Trypanosoma cruzi Putative 14-3-3 protein 1 (C4B63_39g344)

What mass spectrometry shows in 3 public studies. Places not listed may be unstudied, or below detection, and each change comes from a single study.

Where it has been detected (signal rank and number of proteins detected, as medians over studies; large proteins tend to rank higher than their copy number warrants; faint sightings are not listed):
• cultured cells (Trypanosoma cruzi with Rattus norvegicus)	no. 58 of 3100 (1 study)
• trypomastigotes	no. 69 of 2300 (1 study)
• cultured cells	no. 330 of 3200 (1 study)

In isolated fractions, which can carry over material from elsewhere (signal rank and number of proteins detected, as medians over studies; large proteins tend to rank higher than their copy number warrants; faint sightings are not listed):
• cultured cells, soluble fraction	no. 170 of 2000 (1 study)

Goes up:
• metacyclic trypomastigotes vs epimastigotes, in Trypanosoma cruzi Sylvio X10 metacyclic trypomastigotes purified from culture vs Trypanosoma cruzi Sylvio X10 epimastigotes from axenic culture: 1.4× (n=4)
• amastigotes vs epimastigotes, in Trypanosoma cruzi Sylvio X10 amastigotes purified from infected H9-C2 cardiomyocyte cultures vs Trypanosoma cruzi Sylvio X10 epimastigotes from axenic culture: 3.1× (n=4)
• cell-derived trypomastigotes vs epimastigotes, in Trypanosoma cruzi Sylvio X10 cell culture-derived trypomastigotes from infected H9-C2 cardiomyocyte cultures vs Trypanosoma cruzi Sylvio X10 epimastigotes from axenic culture: 2.4× (n=4)